## Mytilus galloprovincialis peptidylprolyl isomerase (MGAL_10B090571)

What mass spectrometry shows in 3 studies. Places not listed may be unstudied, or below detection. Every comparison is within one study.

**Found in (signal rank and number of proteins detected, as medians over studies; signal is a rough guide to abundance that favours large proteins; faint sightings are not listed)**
* gill | no. 450 of 3600 (1 study)
* hemocytes | no. 320 of 1100 (1 study)
* oocytes | no. 640 of 2700 (1 study)